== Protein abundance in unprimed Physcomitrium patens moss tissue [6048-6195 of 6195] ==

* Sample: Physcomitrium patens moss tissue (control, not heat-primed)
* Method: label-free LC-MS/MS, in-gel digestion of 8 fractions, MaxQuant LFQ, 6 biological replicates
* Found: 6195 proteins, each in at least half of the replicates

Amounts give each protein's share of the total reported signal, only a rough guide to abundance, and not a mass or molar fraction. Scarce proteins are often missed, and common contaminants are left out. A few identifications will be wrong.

6048. PHYPADRAFT_206327 (AB hydrolase-1 domain-containing protein) from Physcomitrium patens	0.31 ppm
6049. PHYPADRAFT_152141 (Predicted protein) from Physcomitrella patens	0.31 ppm
6050. PHYPADRAFT_171663 (Predicted protein) from Physcomitrella patens	0.31 ppm
6051. PHYPADRAFT_162223 (DDRGK domain-containing protein 1) from Physcomitrium patens	0.31 ppm, detected in 3 of 6
6052. PHYPADRAFT_224479 (phosphopantothenoylcysteine decarboxylase) from Physcomitrium patens	0.31 ppm
6053. PHYPADRAFT_3703 (Predicted protein) from Physcomitrella patens	0.31 ppm, detected in 4 of 6
6054. PHYPADRAFT_117953 (Predicted protein) from Physcomitrella patens	0.31 ppm
6055. PHYPADRAFT_174480 (Uncharacterized protein) from Physcomitrella patens	0.31 ppm
6056. PHYPADRAFT_24690 (Predicted protein) from Physcomitrella patens	0.31 ppm, detected in 5 of 6
6057. PHYPADRAFT_167647 (Uncharacterized protein) from Physcomitrium patens	0.31 ppm, detected in 5 of 6
6058. PHYPADRAFT_108061 (Nitric oxide synthase-interacting protein homolog) from Physcomitrium patens	0.31 ppm, detected in 3 of 6
6059. PHYPADRAFT_138131 (Predicted protein) from Physcomitrella patens	0.3 ppm
6060. PHYPADRAFT_159550 (Predicted protein) from Physcomitrella patens	0.3 ppm, detected in 5 of 6
6061. PHYPADRAFT_173014 (Predicted protein) from Physcomitrella patens	0.3 ppm
6062. CIPK01 (CBL-interacting protein kinase 01) from Physcomitrium patens	0.3 ppm, detected in 5 of 6
6063. PHYPADRAFT_114738 (Predicted protein) from Physcomitrella patens	0.3 ppm, detected in 5 of 6
6064. PHYPADRAFT_168781 (Predicted protein) from Physcomitrella patens	0.3 ppm
6065. PHYPADRAFT_207714 (Predicted protein) from Physcomitrella patens	0.3 ppm
6066. PHYPADRAFT_104518 (Predicted protein) from Physcomitrella patens	0.3 ppm
6067. PHYPADRAFT_124652 (Predicted protein) from Physcomitrella patens	0.3 ppm
6068. PHYPADRAFT_171965 (Predicted protein) from Physcomitrella patens	0.3 ppm, detected in 3 of 6
6069. PHYPADRAFT_87474 (RING-type E3 ubiquitin transferase) from Physcomitrium patens	0.3 ppm
6070. PHYPADRAFT_182504 (Long-chain-alcohol oxidase) from Physcomitrium patens	0.3 ppm
6071. PHYPADRAFT_172115 (Cyclic nucleotide-binding domain-containing protein) from Physcomitrium patens	0.3 ppm
6072. PHYPADRAFT_186157 (Predicted protein) from Physcomitrella patens	0.3 ppm
6073. PHYPADRAFT_117840 (Starch synthase, chloroplastic/amyloplastic) from Physcomitrella patens	0.29 ppm
6074. PHYPADRAFT_71849 (Predicted protein) from Physcomitrella patens	0.29 ppm
6075. PHYPADRAFT_97006 (Predicted protein) from Physcomitrella patens	0.29 ppm
6076. PHYPADRAFT_178375 (Uncharacterized protein) from Physcomitrella patens	0.29 ppm, detected in 3 of 6
6077. PHYPADRAFT_153937 (Predicted protein) from Physcomitrella patens	0.29 ppm, detected in 4 of 6
6078. PHYPADRAFT_142435 (Predicted protein) from Physcomitrella patens	0.29 ppm
6079. PHYPADRAFT_128275 (Patatin) from Physcomitrella patens	0.29 ppm
6080. PHYPADRAFT_98074 (Predicted protein) from Physcomitrella patens	0.29 ppm, detected in 5 of 6
6081. PHYPADRAFT_168507 (Uncharacterized protein) from Physcomitrium patens	0.29 ppm
6082. PHYPADRAFT_162588 (Uncharacterized protein) from Physcomitrium patens	0.28 ppm
6083. PHYPADRAFT_190992 (Predicted protein) from Physcomitrella patens	0.28 ppm, detected in 5 of 6
6084. TLP2B (TLP2B TIR1-like auxin receptor protein) from Physcomitrella patens	0.28 ppm
6085. PHYPADRAFT_143926 (S-acyltransferase) from Physcomitrella patens	0.28 ppm, detected in 3 of 6
6086. PHYPADRAFT_135143 (Predicted protein) from Physcomitrella patens	0.28 ppm, detected in 3 of 6
6087. PHYPADRAFT_184391 (diaminopimelate decarboxylase) from Physcomitrium patens	0.28 ppm, detected in 3 of 6
6088. PHYPADRAFT_224792 (Predicted protein) from Physcomitrella patens	0.28 ppm
6089. PHYPADRAFT_146849 (Predicted protein) from Physcomitrella patens	0.28 ppm, detected in 3 of 6
6090. PHYPADRAFT_63733 (Uncharacterized protein) from Physcomitrella patens	0.27 ppm, detected in 3 of 6
6091. PHYPADRAFT_117009 (Uncharacterized protein) from Physcomitrium patens	0.27 ppm, detected in 4 of 6
6092. PHYPADRAFT_15403 (Predicted protein) from Physcomitrella patens	0.27 ppm, detected in 4 of 6
6093. PHYPADRAFT_102008 (Predicted protein) from Physcomitrium patens	0.27 ppm
6094. PHYPADRAFT_58387 (Predicted protein) from Physcomitrella patens	0.27 ppm
6095. PHYPADRAFT_85185 (Predicted protein) from Physcomitrella patens	0.27 ppm, detected in 4 of 6
6096. PHYPADRAFT_199177 (Predicted protein) from Physcomitrella patens	0.26 ppm
6097. PHYPADRAFT_12942 (Predicted protein) from Physcomitrella patens	0.26 ppm, detected in 5 of 6
6098. PHYPADRAFT_121975 (Phospholipid-transporting ATPase) from Physcomitrella patens	0.26 ppm, detected in 4 of 6
6099. PHYPADRAFT_198612 (Predicted protein) from Physcomitrella patens	0.26 ppm, detected in 5 of 6
6100. PHYPADRAFT_116289 (Predicted protein) from Physcomitrella patens	0.26 ppm
6101. PHYPADRAFT_31879 (Predicted protein) from Physcomitrella patens	0.25 ppm, detected in 3 of 6
6102. PHYPADRAFT_71287 (Predicted protein) from Physcomitrella patens	0.25 ppm
6103. PHYPADRAFT_151492 (Predicted protein) from Physcomitrella patens	0.25 ppm, detected in 5 of 6
6104. PHYPADRAFT_110912 (Uncharacterized protein) from Physcomitrium patens	0.25 ppm
6105. PHYPADRAFT_106349 (Predicted protein) from Physcomitrella patens	0.25 ppm, detected in 4 of 6
6106. PHYPADRAFT_221323 (Predicted protein) from Physcomitrella patens	0.25 ppm, detected in 5 of 6
6107. PHYPADRAFT_159939 (Gem-associated protein 2) from Physcomitrium patens	0.25 ppm
6108. PAFE1501 (RNA polymerase II assessory factor Cdc73p) from Physcomitrella patens	0.24 ppm
6109. PHYPADRAFT_57065 (Predicted protein) from Physcomitrella patens	0.24 ppm, detected in 4 of 6
6110. HON1501 (Histone H1 linker) from Physcomitrella patens	0.24 ppm
6111. PHYPADRAFT_159475 (Predicted protein) from Physcomitrella patens	0.24 ppm, detected in 5 of 6
6112. PHYPADRAFT_158888 (Autophagy-related protein 16 domain-containing protein) from Physcomitrium patens	0.24 ppm, detected in 3 of 6
6113. PHYPADRAFT_153798 (Predicted protein) from Physcomitrella patens	0.24 ppm
6114. PHYPADRAFT_170552 (Predicted protein) from Physcomitrella patens	0.23 ppm, detected in 5 of 6
6115. PHYPADRAFT_169572 (Chloride channel protein) from Physcomitrella patens	0.23 ppm
6116. PHYPADRAFT_186691 (Uncharacterized protein) from Physcomitrella patens	0.23 ppm
6117. PHYPADRAFT_151925 (Predicted protein) from Physcomitrella patens	0.23 ppm, detected in 4 of 6
6118. PHYPADRAFT_117083 (Predicted protein) from Physcomitrella patens	0.23 ppm
6119. PHYPADRAFT_30361 (Predicted protein) from Physcomitrella patens	0.22 ppm, detected in 5 of 6
6120. PHYPADRAFT_1547 (Predicted protein) from Physcomitrella patens	0.22 ppm, detected in 3 of 6
6121. PHYPADRAFT_107526 (Paladin) from Physcomitrium patens	0.22 ppm
6122. PHYPADRAFT_222325 (Uncharacterized protein) from Physcomitrium patens	0.22 ppm
6123. PHYPADRAFT_152956 (Predicted protein) from Physcomitrella patens	0.22 ppm, detected in 5 of 6
6124. Pphak1 (Potassium transporter) from Physcomitrella patens	0.21 ppm
6125. PHYPADRAFT_168412 (Exportin-1/Importin-beta-like domain-containing protein) from Physcomitrium patens	0.21 ppm
6126. PHYPADRAFT_197034 (COBRA C-terminal domain-containing protein) from Physcomitrium patens	0.21 ppm, detected in 5 of 6
6127. PHYPADRAFT_173520 (Mannosyltransferase) from Physcomitrella patens	0.21 ppm
6128. PHYPADRAFT_115772 (Hexosyltransferase) from Physcomitrium patens	0.21 ppm
6129. PHYPADRAFT_178002 (Eukaryotic translation initiation factor 3 subunit I) from Physcomitrium patens	0.21 ppm, detected in 3 of 6
6130. PHYPADRAFT_64745 (Predicted protein) from Physcomitrella patens	0.21 ppm, detected in 5 of 6
6131. PHYPADRAFT_213529 (Predicted protein) from Physcomitrella patens	0.2 ppm, detected in 3 of 6
6132. PHYPADRAFT_160240 (Predicted protein) from Physcomitrella patens	0.2 ppm, detected in 5 of 6
6133. PHYPADRAFT_124457 (Predicted protein) from Physcomitrella patens	0.2 ppm
6134. PHYPADRAFT_149655 (Predicted protein) from Physcomitrella patens	0.2 ppm
6135. PHYPADRAFT_165461 (Smr domain-containing protein) from Physcomitrium patens	0.2 ppm
6136. PHYPADRAFT_189440 (Predicted protein) from Physcomitrella patens	0.2 ppm, detected in 3 of 6
6137. PHYPADRAFT_233839 (Predicted protein) from Physcomitrella patens	0.2 ppm, detected in 4 of 6
6138. PHYPADRAFT_215592 (Predicted protein) from Physcomitrella patens	0.2 ppm
6139. PHYPADRAFT_208632 (Predicted protein) from Physcomitrella patens	0.2 ppm
6140. PHYPADRAFT_63257 (Predicted protein) from Physcomitrella patens	0.19 ppm, detected in 5 of 6
6141. PHYPADRAFT_220417 (Ribonucleoside-diphosphate reductase) from Physcomitrella patens	0.19 ppm, detected in 3 of 6
6142. PHYPADRAFT_233441 (Predicted protein) from Physcomitrella patens	0.19 ppm, detected in 3 of 6
6143. PHYPADRAFT_164811 (Predicted protein) from Physcomitrella patens	0.19 ppm
6144. PHYPADRAFT_147893 (Predicted protein) from Physcomitrella patens	0.19 ppm, detected in 4 of 6
6145. PHYPADRAFT_162216 (Predicted protein) from Physcomitrella patens	0.19 ppm, detected in 3 of 6
6146. PHYPADRAFT_167969 (Fibronectin type-III domain-containing protein) from Physcomitrium patens	0.19 ppm
6147. PHYPADRAFT_169911 (Predicted protein) from Physcomitrella patens	0.18 ppm
6148. PHYPADRAFT_196810 (Predicted protein) from Physcomitrella patens	0.18 ppm
6149. PHYPADRAFT_72179 (Predicted protein) from Physcomitrella patens	0.18 ppm, detected in 4 of 6
6150. PHYPADRAFT_170922 (Predicted protein) from Physcomitrella patens	0.18 ppm
6151. PHYPADRAFT_182421 (Nicastrin) from Physcomitrium patens	0.17 ppm
6152. PHYPADRAFT_93324 (Predicted protein) from Physcomitrella patens	0.17 ppm, detected in 4 of 6
6153. PHYPADRAFT_152077 (Predicted protein) from Physcomitrella patens	0.17 ppm, detected in 5 of 6
6154. PHYPADRAFT_163833 (Predicted protein) from Physcomitrella patens	0.17 ppm, detected in 5 of 6
6155. PHYPADRAFT_75569 (Predicted protein) from Physcomitrella patens	0.17 ppm, detected in 5 of 6
6156. PHYPADRAFT_146114 (Kinesin-like protein) from Physcomitrella patens	0.17 ppm, detected in 3 of 6
6157. PHYPADRAFT_182554 (Predicted protein) from Physcomitrella patens	0.17 ppm, detected in 5 of 6
6158. PHYPADRAFT_202989 (Predicted protein) from Physcomitrella patens	0.17 ppm, detected in 5 of 6
6159. PHYPADRAFT_143404 (Tim44-like domain-containing protein) from Physcomitrium patens	0.17 ppm, detected in 4 of 6
6160. PHYPADRAFT_163638 (Uncharacterized protein) from Physcomitrium patens	0.17 ppm, detected in 3 of 6
6161. PHYPADRAFT_92527 (Predicted protein) from Physcomitrella patens	0.16 ppm
6162. PHYPADRAFT_220338 (SHSP domain-containing protein) from Physcomitrium patens	0.16 ppm, detected in 5 of 6
6163. PHYPADRAFT_165905 (lipid-A-disaccharide synthase) from Physcomitrium patens	0.16 ppm, detected in 4 of 6
6164. NCS6 (Cytoplasmic tRNA 2-thiolation protein 1) from Physcomitrium patens	0.16 ppm
6165. PHYPADRAFT_72610 (Predicted protein) from Physcomitrella patens	0.16 ppm
6166. PHYPADRAFT_47113 (Predicted protein) from Physcomitrella patens	0.16 ppm, detected in 3 of 6
6167. PHYPADRAFT_101699 (Predicted protein) from Physcomitrella patens	0.16 ppm
6168. PHYPADRAFT_227736 (Predicted protein) from Physcomitrella patens	0.16 ppm
6169. PHYPADRAFT_79558 (Predicted protein) from Physcomitrella patens	0.15 ppm
6170. PHYPADRAFT_165772 (Predicted protein) from Physcomitrella patens	0.15 ppm, detected in 3 of 6
6171. PHYPADRAFT_180785 (STAS domain-containing protein) from Physcomitrium patens	0.15 ppm
6172. PHYPADRAFT_130508 (Predicted protein) from Physcomitrella patens	0.14 ppm, detected in 3 of 6
6173. PHYPADRAFT_203270 (Predicted protein) from Physcomitrella patens	0.14 ppm, detected in 3 of 6
6174. PHYPADRAFT_162406 (Predicted protein) from Physcomitrella patens	0.14 ppm, detected in 5 of 6
6175. PHYPADRAFT_98030 (Predicted protein) from Physcomitrella patens	0.14 ppm
6176. PHYPADRAFT_179882 (Predicted protein) from Physcomitrella patens	0.13 ppm, detected in 5 of 6
6177. PHYPADRAFT_171461 (Predicted protein) from Physcomitrella patens	0.13 ppm, detected in 4 of 6
6178. PHYPADRAFT_199410 (DDB1- and CUL4-associated factor 13) from Physcomitrium patens	0.12 ppm, detected in 3 of 6
6179. PHYPADRAFT_166392 (Uncharacterized protein) from Physcomitrium patens	0.12 ppm, detected in 3 of 6
6180. PHYPADRAFT_119315 (Uncharacterized protein) from Physcomitrella patens	0.12 ppm, detected in 5 of 6
6181. PHYPADRAFT_161240 (Predicted protein) from Physcomitrella patens	0.12 ppm, detected in 3 of 6
6182. PHYPADRAFT_119967 (non-specific serine/threonine protein kinase) from Physcomitrium patens	0.12 ppm, detected in 3 of 6
6183. PHYPADRAFT_168851 (Attractin/MKLN-like beta-propeller domain-containing protein) from Physcomitrium patens	0.12 ppm, detected in 5 of 6
6184. PHYPADRAFT_117686 (Glycosyltransferase) from Physcomitrella patens	0.1 ppm, detected in 4 of 6
6185. PHYPADRAFT_2928 (Predicted protein) from Physcomitrella patens	0.089 ppm, detected in 4 of 6
6186. PHYPADRAFT_94715 (Predicted protein) from Physcomitrella patens	0.08 ppm, detected in 3 of 6
6187. PHYPADRAFT_177840 (DNA-directed RNA polymerase subunit) from Physcomitrella patens	0.079 ppm, detected in 4 of 6
6188. PHYPADRAFT_159184 (Predicted protein) from Physcomitrella patens	0.079 ppm, detected in 5 of 6
6189. PHYPADRAFT_152241 (Predicted protein) from Physcomitrella patens	0.078 ppm, detected in 3 of 6
6190. PHYPADRAFT_118024 (Predicted protein) from Physcomitrella patens	0.069 ppm, detected in 3 of 6
6191. PHYPADRAFT_209318 (Predicted protein) from Physcomitrella patens	0.068 ppm, detected in 5 of 6
6192. PHYPADRAFT_123190 (Predicted protein) from Physcomitrella patens	0.063 ppm, detected in 3 of 6
6193. PHYPADRAFT_125381 (Predicted protein) from Physcomitrella patens	0.045 ppm, detected in 5 of 6
6194. PHYPADRAFT_130120 (Kinesin-like protein) from Physcomitrella patens	0.044 ppm, detected in 3 of 6
6195. PHYPADRAFT_131290 (Predicted protein) from Physcomitrella patens	0.028 ppm, detected in 3 of 6